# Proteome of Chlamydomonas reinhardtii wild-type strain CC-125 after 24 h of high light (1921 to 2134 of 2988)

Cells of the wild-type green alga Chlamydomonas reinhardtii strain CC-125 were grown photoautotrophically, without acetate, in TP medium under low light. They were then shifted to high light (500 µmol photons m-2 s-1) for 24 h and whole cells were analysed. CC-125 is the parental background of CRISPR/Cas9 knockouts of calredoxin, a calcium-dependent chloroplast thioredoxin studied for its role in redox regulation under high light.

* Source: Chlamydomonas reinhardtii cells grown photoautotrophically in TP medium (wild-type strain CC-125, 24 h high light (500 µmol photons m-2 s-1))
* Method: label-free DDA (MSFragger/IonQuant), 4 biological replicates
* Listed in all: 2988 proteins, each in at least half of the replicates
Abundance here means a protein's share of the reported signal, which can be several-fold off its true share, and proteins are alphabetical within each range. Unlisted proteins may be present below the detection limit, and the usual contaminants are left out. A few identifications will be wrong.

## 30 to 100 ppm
Aldehyde dehydrogenase___(1 of 1) PTHR11699//PTHR11699:SF25 - ALDEHYDE DEHYDROGENASE-RELATED // ALDEHYDE DEHYDROGENASE-LIKE PROTEIN YHR039C-RELATED (ALD2); Gamma1-Adaptin___(1 of 1) K12391 - AP-1 complex subunit gamma-1 (AP1G1) (AP1G1); putative L-ascorbate peroxidase___(1 of 3) 1.11.1.11 - L-ascorbate peroxidase / Ascorbic acid peroxidase (APX2); Arabinose chain extension enzyme for HRGP 1___(1 of 3) PTHR10994//PTHR10994:SF69 - RETICULON // PROLINE-RICH PROTEIN 18 (AXT1); 3-beta hydroxysteroid dehydrogenase___(1 of 2) K07748 - sterol-4alpha-carboxylate 3-dehydrogenase (decarboxylating) (E1.1.1.170, NSDHL, ERG26) (BSD1); Calcium/calmodulin-dependent protein kinase___(1 of 3) K07359 - calcium/calmodulin-dependent protein kinase kinase (CAMKK) (CDPKK1); Mitochondrial half-size ABC transporter, membrane protein___(1 of 2) K05661 - ATP-binding cassette, subfamily B (MDR/TAP), member 6 (ABCB6) (CDS1); Conserved in the Green Lineage___(1 of 2) PF11833 - Protein of unknown function (DUF3353) (DUF3353) (CGL1); Conserved in the Green Lineage___(1 of 1) K14308 - nuclear pore complex protein Nup54 (NUP54, NUP57) (CGL137); ARF/SAR superfamily small monomeric GTP binding protein___(1 of 1) K07977 - Arf/Sar family, other (ARF) (CGL49); Conserved in the Green Lineage and Diatoms___(1 of 1) PF14234 - Domain of unknown function (DUF4336) (DUF4336) (CGLD38); conserved, expressed esterase / lipase / thioesterase family protein___(1 of 1) 3.1.1.2 - Arylesterase / Paraoxonase (CGLD7); (1 of 1) K04532 - amyloid beta precursor protein binding protein 1 (APPBP1) (CHLRE_01g002350v5); (1 of 1) PTHR11254:SF291 - E3 UBIQUITIN-PROTEIN LIGASE HUWE1 (CHLRE_01g012450v5); (1 of 1) K14852 - regulator of ribosome biosynthesis (RRS1) (CHLRE_01g020950v5); Glutathione S-transferase___(1 of 1) PTHR11260//PTHR11260:SF156 - GLUTATHIONE S-TRANSFERASE, GST, SUPERFAMILY, GST DOMAIN CONTAINING // SUBFAMILY NOT NAMED (CHLRE_01g044700v5); (1 of 1) K06063 - SNW domain-containing protein 1 (SNW1, SKIIP, SKIP) (CHLRE_01g051100v5).
(1 of 1) PTHR24012//PTHR24012:SF497 - FAMILY NOT NAMED // TRNA SELENOCYSTEINE 1-ASSOCIATED PROTEIN 1 (CHLRE_02g084750v5); unknown protein// (CHLRE_02g095600v5); DNA methylase in the FkbM family___(1 of 13) PF05050 - Methyltransferase FkbM domain (Methyltransf_21) (CHLRE_02g103000v5); (1 of 3) PTHR13780//PTHR13780:SF49 - AMP-ACTIVATED PROTEIN KINASE, GAMMA REGULATORY SUBUNIT // SUBFAMILY NOT NAMED (CHLRE_02g112600v5); Phosphoprotein phosphatase 2C-related___(1 of 2) K14497 - protein phosphatase 2C (PP2C) (CHLRE_02g141250v5); unknown protein// (CHLRE_02g142246v5); (1 of 1) PTHR12461:SF2 - JMJC DOMAIN-CONTAINING PROTEIN 7 (CHLRE_03g175750v5); (1 of 2) PTHR22769:SF33 - NUCLEOSIDE DIPHOSPHATE-LINKED MOIETY X MOTIF 17 (CHLRE_03g189450v5); (1 of 1) PTHR23322//PTHR23322:SF6 - FAS-ASSOCIATED PROTEIN // UBX DOMAIN-CONTAINING PROTEIN 7 (CHLRE_03g191150v5); (1 of 1) PTHR12292 - RWD DOMAIN-CONTAINING PROTEIN (CHLRE_03g201776v5); unknown protein// (CHLRE_03g203800v5); unknown protein// (CHLRE_04g217933v5); Uncharacterized protein (CHLRE_04g217934v5); (1 of 1) PF00397//PF00642 - WW domain (WW) // Zinc finger C-x8-C-x5-C-x3-H type (and similar) (zf-CCCH) (CHLRE_04g231124v5); acyl-CoA oxidase/dehydrogenase superfamily protein___(1 of 2) PTHR10909:SF317 - ACYL-COENZYME A OXIDASE 2, PEROXISOMAL (CHLRE_05g232002v5); (1 of 2) PTHR11122:SF12 - ALDOSE 1-EPIMERASE FAMILY PROTEIN (CHLRE_05g234651v5); (1 of 1) K14835 - ribosomal RNA methyltransferase Nop2 (CHLRE_06g273413v5).
unknown protein// (CHLRE_06g273550v5); unknown protein// (CHLRE_06g274600v5); (1 of 1) PTHR10504 - BACTERICIDAL PERMEABILITY-INCREASING BPI PROTEIN-RELATED (CHLRE_06g278122v5); unknown protein// (CHLRE_06g278169v5); unknown protein// (CHLRE_06g281150v5); unknown protein// (CHLRE_06g289500v5); (1 of 1) K17261 - adenylyl cyclase-associated protein (CAP1_2, SRV2) (CHLRE_06g304100v5); (1 of 104) 2.7.11.25 - Mitogen-activated protein kinase kinase kinase / MLTK (CHLRE_06g310100v5); FAD-dependent oxidoreductase___(1 of 1) 1.5.8.3 - Sarcosine dehydrogenase (CHLRE_06g310950v5); Uncharacterized protein (CHLRE_07g312300v5); (1 of 1) K14775 - ribosome biogenesis protein UTP30 (UTP30, RSL1D1) (CHLRE_07g314100v5); (1 of 2) PTHR12321//PTHR12321:SF55 - CPG BINDING PROTEIN // PHD FINGER PROTEIN ALFIN-LIKE 4 (CHLRE_07g320950v5); unknown protein// (CHLRE_07g335700v5); Uncharacterized protein (CHLRE_07g340850v5); Cupin type-2 domain-containing protein (CHLRE_07g349250v5); Protein with WW and FF domains___(1 of 1) K12821 - pre-mRNA-processing factor 40 (PRPF40, PRP40) (CHLRE_07g351000v5); Phosphomethylpyrimidine kinase___(1 of 1) 2.7.4.7 - Phosphomethylpyrimidine kinase / Hydroxymethylpyrimidine phosphokinase (CHLRE_08g365600v5).
(1 of 1) PTHR16288:SF0 - TRNA (GUANINE-N(7)-)-METHYLTRANSFERASE NON-CATALYTIC SUBUNIT WDR4 (CHLRE_08g374800v5); (1 of 1) K12492 - ADP-ribosylation factor GTPase-activating protein 1 (ARFGAP1) (CHLRE_09g386550v5); (1 of 1) PTHR13872//PTHR13872:SF1 - 60S RIBOSOMAL PROTEIN L35 // DOLICHYL-DIPHOSPHOOLIGOSACCHARIDE--PROTEIN GLYCOSYLTRANSFERASE SUBUNIT STT3B (CHLRE_09g387245v5); (1 of 12) PF09273 - Rubisco LSMT substrate-binding (Rubis-subs-bind) (CHLRE_09g388500v5); (1 of 1) K14018 - phospholipase A-2-activating protein (PLAA, DOA1, UFD3) (CHLRE_09g389912v5); (1 of 1) K14833 - nucleolar complex protein 2 (NOC2) (CHLRE_09g391652v5); (1 of 4) PF04232 - Stage V sporulation protein S (SpoVS) (SpoVS) (CHLRE_09g393350v5); (1 of 4) KOG0993 - Rab5 GTPase effector Rabaptin-5 (CHLRE_09g394621v5); (1 of 2) PF02213 - GYF domain (GYF) (CHLRE_09g396326v5); peptidylprolyl isomerase (CHLRE_09g398067v5); (1 of 4) PF06966 - Protein of unknown function (DUF1295) (DUF1295) (CHLRE_09g401701v5); (1 of 3) 3.4.11.1 - Leucyl aminopeptidase / Peptidase S (CHLRE_09g402256v5); Isochorismatase-like domain-containing protein (CHLRE_09g403034v5); (1 of 2) PTHR28141//PTHR28141:SF1 - FAMILY NOT NAMED // 2',3'-CYCLIC-NUCLEOTIDE 3'-PHOSPHODIESTERASE (CHLRE_10g419550v5); tRNA (guanine(26)-N(2))-dimethyltransferase (CHLRE_10g422000v5); (1 of 1) 3.4.16.2 - Lysosomal Pro-Xaa carboxypeptidase / Prolyl carboxypeptidase (CHLRE_10g422150v5); (1 of 1) K12862 - pleiotropic regulator 1 (PLRG1, PRL1, PRP46) (CHLRE_10g446900v5).
(1 of 1) PF00097//PF04536 - Zinc finger, C3HC4 type (RING finger) (zf-C3HC4) // TLP18.3, Psb32 and MOLO-1 founding proteins of phosphatase (TPM) (CHLRE_10g453350v5); (1 of 546) 2.7.11.1 - Non-specific serine/threonine protein kinase / Threonine-specific protein kinase (CHLRE_10g455000v5); unknown protein// (CHLRE_11g467590v5); unknown protein// (CHLRE_11g474950v5); C3H1-type domain-containing protein (CHLRE_11g476200v5); High mobility group protein___(1 of 5) PTHR13711 - SWI/SNF-RELATED CHROMATIN BINDING PROTEIN (CHLRE_11g480950v5); (1 of 1) 4.1.3.4 - Hydroxymethylglutaryl-CoA lyase / HMG-CoA lyase (CHLRE_12g485550v5); (1 of 546) 2.7.11.1 - Non-specific serine/threonine protein kinase / Threonine-specific protein kinase (CHLRE_12g487700v5); unknown protein// (CHLRE_12g503350v5); Uncharacterized protein (CHLRE_12g503450v5); Similar to Golgi apparatus protein 1___(1 of 4) K06816 - golgi apparatus protein 1 (GLG1, ESL1) (CHLRE_12g503500v5); (1 of 1) KOG1909//KOG4308 - Ran GTPase-activating protein // LRR-containing protein (CHLRE_12g522300v5); unknown protein// (CHLRE_12g525150v5); (1 of 7) 2.4.1.255 - Protein O-GlcNAc transferase / OGTase (CHLRE_12g537550v5); Glutathione S-transferase___(1 of 3) K07393 - putative glutathione S-transferase (ECM4) (CHLRE_12g538100v5); (1 of 1) 3.7.1.5 - Acylpyruvate hydrolase (CHLRE_12g549450v5); Ubiquitin-like Protein___(1 of 1) KOG4495 - RNA polymerase II transcription elongation factor Elongin/SIII, subunit elongin B (CHLRE_12g554750v5).
(1 of 1) K05356 - all-trans-nonaprenyl-diphosphate synthase (SPS, sds) (CHLRE_13g565650v5); aminotransferase related to 4-amino-4-deoxychorismate lyase___(1 of 1) 4.1.3.38 - Aminodeoxychorismate lyase / Enzyme X (CHLRE_13g576400v5); Glycerol-3-phosphate acyltransferase___(1 of 1) 1.1.5.3 - Glycerol-3-phosphate dehydrogenase / sn-glycerol-3-phosphate dehydrogenase (CHLRE_13g577450v5); (1 of 1) K14310 - nuclear pore complex protein Nup205 (NUP205, NUP192) (CHLRE_13g578100v5); (1 of 1) PTHR10566//PTHR10566:SF53 - CHAPERONE-ACTIVITY OF BC1 COMPLEX CABC1 -RELATED // SUBFAMILY NOT NAMED (CHLRE_13g581850v5); DEAD/DEAH box helicase, possible nuclear pre-mRNA splicing factor___(1 of 1) K12858 - ATP-dependent RNA helicase DDX23/PRP28 (DDX23, PRP28) (CHLRE_13g592150v5); (1 of 1) K11086 - small nuclear ribonucleoprotein B and B' (SNRPB, SMB) (CHLRE_14g611150v5); (1 of 3) K07393 - putative glutathione S-transferase (ECM4) (CHLRE_14g611517v5); unknown protein// (CHLRE_14g611950v5); (1 of 1) K05677 - ATP-binding cassette, subfamily D (ALD), member 3 (ABCD3, PMP70) (CHLRE_15g637761v5); unknown protein// (CHLRE_16g649350v5); (1 of 1) K03977 - GTP-binding protein (engA) (CHLRE_16g658450v5); (1 of 1) K03754 - translation initiation factor eIF-2B subunit beta (EIF2B2) (CHLRE_16g662902v5); Major facilitator superfamily (MFS) profile domain-containing protein (CHLRE_16g663600v5); (1 of 1) K03665 - GTP-binding protein HflX (hflX) (CHLRE_16g665650v5); (1 of 1) 3.4.14.10 - Tripeptidyl-peptidase II / Tripeptidyl peptidase (CHLRE_16g675350v5); (1 of 1) PF05832 - Eukaryotic protein of unknown function (DUF846) (DUF846) (CHLRE_16g683250v5).
(1 of 1) K03239 - translation initiation factor eIF-2B subunit alpha (EIF2B1) (CHLRE_16g687518v5); (1 of 36) PTHR18937 - STRUCTURAL MAINTENANCE OF CHROMOSOMES SMC FAMILY MEMBER (CHLRE_17g720450v5); ClpB chaperone, Hsp100 family___(1 of 3) K03695 - ATP-dependent Clp protease ATP-binding subunit ClpB (clpB) (CLPB5); Voltage-gated chloride channel___(1 of 1) PTHR11689//PTHR11689:SF94 - CHLORIDE CHANNEL // SUBFAMILY NOT NAMED (CLV2); Conserved in the Plant Lineage___(1 of 1) PTHR13343//PTHR13343:SF16 - CREG1 PROTEIN // SUBFAMILY NOT NAMED (CPL8); (1 of 1) 5.3.3.1 - Steroid Delta-isomerase / Steroid isomerase (CPLD29); conserved expressed membrane protein___(1 of 1) PF11947 - Protein of unknown function (DUF3464) (DUF3464) (CPLD47); Conserved in the Plant Lineage and Diatoms___(1 of 2) PTHR14009 - LEUCINE ZIPPER-EF-HAND CONTAINING TRANSMEMBRANE PROTEIN (CPLD62); Casein kinase II-related Ser/Thr kinase___(1 of 3) K03097 - casein kinase II subunit alpha (CSNK2A) (CSK7); Deg protease___(1 of 4) PTHR22939:SF83 - PROTEASE DO-LIKE 2, CHLOROPLASTIC (DEG9); Flagellar outer arm dynein heavy chain gamma___(1 of 1) PTHR10676//PTHR10676:SF35 - DYNEIN HEAVY CHAIN FAMILY PROTEIN // SUBFAMILY NOT NAMED (DHC15); CDP-Ethanolamine synthase___(1 of 1) 2.7.7.14 - Ethanolamine-phosphate cytidylyltransferase / Phosphorylethanolamine transferase (ECT1); EF-hand Calcium binding protein___(1 of 3) PF13202//PF13499 - EF hand (EF-hand_5) // EF-hand domain pair (EF-hand_7) (EFH1); EZY14; Flagellar Associated Protein 352___(1 of 1) K08293 - mitogen-activated protein kinase (FAP352); Flagellar Associated Protein 5___(1 of 2) PTHR19959//PTHR19959:SF147 - KINESIN LIGHT CHAIN // SUBFAMILY NOT NAMED (FAP5); Flagellar Associated Protein 6___(1 of 1) PTHR13832:SF273 - PROTEIN TAP-1 (FAP6).
FtsH-like ATPase/metalloprotease___(1 of 1) K08956 - AFG3 family protein (FTSH3); Electron transfer flavoprotein-ubiquinone oxidoreductase___(1 of 1) 1.5.5.1 - Electron-transferring-flavoprotein dehydrogenase / ETF-ubiquinone oxidoreductase (FUO1); Pherophorin family protein___(1 of 70) PF12499 - Pherophorin (DUF3707) (GAS31); Glycosyl hydrolase___(1 of 2) 3.2.1.21 - Beta-glucosidase / Gentobiase (GHL1); SEC7/BIG-type ARF-GEF___(1 of 1) K18443 - golgi-specific brefeldin A-resistance guanine nucleotide exchange factor 1 (GBF1) (GNOM); DEAD box RNA helicase___(1 of 1) K14811 - ATP-dependent RNA helicase DBP3 (HEL57); Ferrochelatase___(1 of 1) 4.99.1.1 - Ferrochelatase / Protoheme ferro-lyase (HEM2); Hydroxyproline O-arabinosyl transferase 3 (HPAT3); Hexokinase___(1 of 1) K00844 - hexokinase (HK) (HXK1); Intraflagellar transport protein 144___(1 of 1) PTHR14920:SF0 - WD REPEAT-CONTAINING PROTEIN 19 (IFT144); Intraflagellar transport protein 52___(1 of 1) PTHR12969 - NGD5/OSM-6/IFT52 (IFT52); Mitochondrial LON protease___(1 of 1) K08675 - Lon-like ATP-dependent protease (LON1); Vitamin K epoxide reductase___(1 of 1) PTHR34573:SF1 - THIOL-DISULFIDE OXIDOREDUCTASE LTO1 (LTO1); Methionine aminopeptidase___(1 of 1) PTHR10804:SF13 - METHIONINE AMINOPEPTIDASE 1 (MAP1A); Mitogen-Activated Protein Kinase 3___(1 of 3) K04371 - mitogen-activated protein kinase 1/3 (MAPK1_3) (MAPK3); Methionyl-tRNA formyltransferase___(1 of 2) 2.1.2.9 - Methionyl-tRNA formyltransferase / transformylase (MTF1); Iron-sulfur cluster assembly protein___(1 of 2) KOG2358 - NifU-like domain-containing proteins (NFU1).
NIC2; Component of CCR4-NOT transcriptional regulator complex___(1 of 1) K12604 - CCR4-NOT transcription complex subunit 1 (CNOT1, NOT1) (NOT1); NADPH-dependent thioredoxin reductase, selenoprotein___(1 of 1) PTHR22912//PTHR22912:SF23 - DISULFIDE OXIDOREDUCTASE // THIOREDOXIN REDUCTASE 1 (NTR1); NADPH dependent thioredoxin reductase___(1 of 2) PTHR22912//PTHR22912:SF183 - DISULFIDE OXIDOREDUCTASE // SUBFAMILY NOT NAMED (NTR3); Dihydrolipoamide succinyltransferase___(1 of 3) 2.3.1.61 - Dihydrolipoyllysine-residue succinyltransferase / Succinyl-CoA:dihydrolipoate S-succinyltransferase (OGD3); Ornithine transaminase___(1 of 1) 2.6.1.13 - Ornithine aminotransferase / Ornithine--oxo-acid transaminase (OTA1); Peptide deformylase___(1 of 1) PTHR10458//PTHR10458:SF2 - PEPTIDE DEFORMYLASE // PEPTIDE DEFORMYLASE 1B, CHLOROPLASTIC/MITOCHONDRIAL (PDF1B); Prolyl 4-hydroxylase 1___(1 of 2) PTHR10869:SF66 - OXIDOREDUCTASE, 2OG-FE(II) OXYGENASE FAMILY PROTEIN-RELATED (PFH1); D-3-phosphoglycerate dehydrogenase___(1 of 1) PTHR10996//PTHR10996:SF159 - 2-HYDROXYACID DEHYDROGENASE-RELATED // D-3-PHOSPHOGLYCERATE DEHYDROGENASE (PGD1); Pherophorin-chlamydomonas homolog 38___(1 of 70) PF12499 - Pherophorin (DUF3707) (PHC38); Pherophorin-chlamydomonas homolog 43___(1 of 70) PF12499 - Pherophorin (DUF3707) (PHC43); Plastid lipid associated protein___(1 of 16) PF04755 - PAP_fibrillin (PAP_fibrillin) (PLAP1); Plastid lipid associated protein___(1 of 16) PF04755 - PAP_fibrillin (PAP_fibrillin) (PLPA9); PentatricoPeptide Repeat protein (PPR13); Proton/phosphate symporter___(1 of 4) KOG0252 - Inorganic phosphate transporter (PTA4); pullulanase-type starch debranching enzyme___(1 of 1) 3.2.1.142//3.2.1.41 - Limit dextrinase / R-enzyme // Pullulanase / Pullulan 6-glucanohydrolase (PUL1); Pyruvate kinase___(1 of 2) PTHR11817//PTHR11817:SF3 - PYRUVATE KINASE // PYRUVATE KINASE (PYK3).
DNA-directed RNA polymerase subunit beta N-terminal section (rpoB1); DNA-directed RNA polymerase subunit beta'' (rpoC2); Intramembrane metalloprotease___(1 of 1) PTHR22939//PTHR22939:SF97 - SERINE PROTEASE FAMILY S1C HTRA-RELATED // SUBFAMILY NOT NAMED (RSEP2); Radial Spoke Protein 23___(1 of 1) PF00334//PF00612//PF05186 - Nucleoside diphosphate kinase (NDK) // IQ calmodulin-binding motif (IQ) // Dpy-30 motif (Dpy-30) (RSP23); Flagellar radial spoke protein 3 (RSP3); Serine carboxypeptidase___(1 of 3) K09645 - vitellogenic carboxypeptidase-like protein (SCLP50); SM/Sec1-family protein, SLY1 homolog___(1 of 1) PTHR11679//PTHR11679:SF2 - VESICLE PROTEIN SORTING-ASSOCIATED // SEC1 FAMILY DOMAIN-CONTAINING PROTEIN 1 (SLY1); U6 snRNA-associated Sm-like small nuclear riboprotein LSm3___(1 of 1) K12622 - U6 snRNA-associated Sm-like protein LSm3 (LSM3) (SMP8); Dynein assembly factor SPAG1___(1 of 1) PF00515//PF07719//PF13414//PF13877 (SPAG1); Squalene epoxidase___(1 of 1) 1.14.13.132 - Squalene monooxygenase / Squalene epoxidase (SQE1); SRP54; Kynurenine 3-monooxygenase___(1 of 5) 1.14.13.9 - Kynurenine 3-monooxygenase / Kynurenine 3-hydroxylase (SSA14); cilia-sensing, structure and/or assembly___(1 of 1) PTHR21439 - OXIDORED-NITRO DOMAIN-CONTAINING PROTEIN (SSA4); SSS1; Small ubiquitin-like modifier (SUMO)___(1 of 3) K12160 - small ubiquitin-related modifier (SUMO, SMT3) (SUM3); Mitochondrial inner membrane translocase subunit___(1 of 1) K17804 - mitochondrial import inner membrane translocase subunit TIM44 (TIM44) (TIM44); C-terminal peptidase 4___(1 of 7) 3.4.21.102 - C-terminal processing peptidase / Tsp protease (TSP4).
Ubiquitin-activating enzyme E1___(1 of 1) K10686 - ubiquitin-activating enzyme E1 C (UBE1C, UBA3) (UBC1); E2M Ubiquitin-Conjugating Enzyme___(1 of 1) K10579 - ubiquitin-conjugating enzyme E2 M (UBE2M, UBC12) (UBC18); Uridine kinase___(1 of 1) PTHR10285//PTHR10285:SF76 - URIDINE KINASE // URIDINE KINASE (URK2); SM/Sec1-family protein___(1 of 1) K12479 - vacuolar protein sorting-associated protein 45 (VPS45) (VPS45); Tocopherol O-methyltransferase___(1 of 1) K18534 - MPBQ/MSBQ methyltransferase (K18534) (VTE6); Transcription-coupled DNA repair protein, possible splicing factor___(1 of 1) K12867 - pre-mRNA-splicing factor SYF1 (SYF1, XAB2) (XAB2); DnaJ-like Zinc-finger protein___(1 of 1) PTHR15852//PTHR15852:SF22 - FAMILY NOT NAMED // PROTEIN SSU-2, ISOFORM B (ZNJ1).

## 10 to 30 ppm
ATF1; Conserved in the Green Lineage and Diatoms___(1 of 1) PTHR34214:SF3 - GB (CGLD27); unknown protein// (CHLRE_01g027300v5); possible DEAD-box helicase___(1 of 1) PTHR24031//PTHR24031:SF247 - RNA HELICASE // DEAD-BOX ATP-DEPENDENT RNA HELICASE 39 (CHLRE_01g033832v5); (1 of 1) K03872 - transcription elongation factor B, polypeptide 1 (TCEB1) (CHLRE_01g061442v5); Protein tyrosine kinase___(1 of 26) KOG1187 - Serine/threonine protein kinase (CHLRE_02g117050v5); phosphoglucomutase (alpha-D-glucose-1,6-bisphosphate-dependent) (CHLRE_03g144707v5); (1 of 1) K13161 - heterogeneous nuclear ribonucleoprotein R (HNRNPR) (CHLRE_03g169150v5); (1 of 1) K12860 - pre-mRNA-splicing factor CDC5/CEF1 (CDC5L, CDC5, CEF1) (CHLRE_03g197350v5); Activator of Hsp90 ATPase AHSA1-like N-terminal domain-containing protein (CHLRE_03g199300v5); SET domain-containing protein (CHLRE_06g283200v5); (1 of 1) KOG2633 - Hismacro and SEC14 domain-containing proteins (CHLRE_07g336850v5); (1 of 2) PF00439//PF17035 - Bromodomain (Bromodomain) // Bromodomain extra-terminal - transcription regulation (BET) (CHLRE_08g367300v5); (1 of 2) KOG0977 - Nuclear envelope protein lamin, intermediate filament superfamily (CHLRE_09g392655v5); Similar to Gametolysin and Autolysin___(1 of 37) 3.4.24.38 - Gametolysin / Lysin (CHLRE_09g396772v5); (1 of 1) K14792 - rRNA biogenesis protein RRP5 (RRP5, PDCD11) (CHLRE_10g428750v5); (1 of 1) K12178 - COP9 signalosome complex subunit 4 (COPS4, CSN4) (CHLRE_11g478240v5).
unknown protein// (CHLRE_11g482600v5); (1 of 1) K03240 - translation initiation factor eIF-2B subunit epsilon (EIF2B5) (CHLRE_12g502200v5); Universal stress protein___(1 of 2) PTHR31964:SF26 - SUGAR UTILIZATION REGULATORY PROTEIN IMP2 (CHLRE_16g649650v5); (1 of 1) PTHR24220//PTHR24220:SF441 - FAMILY NOT NAMED // PROTEIN TRIGALACTOSYLDIACYLGLYCEROL 3, CHLOROPLASTIC (CHLRE_16g658526v5); Short-chain dehydrogenase/reductase___(1 of 1) 1.1.1.197 - 15-hydroxyprostaglandin dehydrogenase (NADP(+)) (CHLRE_17g731350v5); (1 of 1) K07575 - PUA domain protein (K07575) (CHLRE_50g761397v5); CPLD55; UV-damaged DNA binding complex subunit 1 protein___(1 of 1) K10610 - DNA damage-binding protein 1 (DDB1) (DDB1); DNA-damage inducible protein 1 homolog___(1 of 1) K11885 - DNA damage-inducible protein 1 (DDI1) (DDI1); Deg protease___(1 of 1) PTHR22939//PTHR22939:SF87 - SERINE PROTEASE FAMILY S1C HTRA-RELATED // DO-LIKE 15 PROTEIN-RELATED (DEG10); Glucan synthase-like 1___(1 of 7) 2.4.1.34 - 1,3-beta-glucan synthase / UDP-glucose-1,3-beta-D-glucan glucosyltransferase (GSL1); ATP-dependent subunit of mitochondrial HslUV protease___(1 of 1) K01419 - ATP-dependent HslUV protease, peptidase subunit HslV (HSLV1); NADH-ubiquinone oxidoreductase chain 4 (ND4); Outer dynein arm protein 1 (ODA1); Protein-/Histone-arginine N-methyltransferase___(1 of 1) K02516 - protein arginine N-methyltransferase 5 (PRMT5, HSL7) (PRMT5); Plastid terminal oxidase___(1 of 2) K17893 - ubiquinol oxidase (AOX1, AOX2) (PTOX2); 3'-5' exoribonuclease II___(1 of 1) K18758 - DIS3-like exonuclease 2 (RNB1).
Flagellar radial spoke protein 2 (RSP2); Uncharacterized protein (SOUL5); Subunit of GARP complex___(1 of 1) PTHR12820 - VACUOLAR SORTING PROTEIN 53 (VPS53).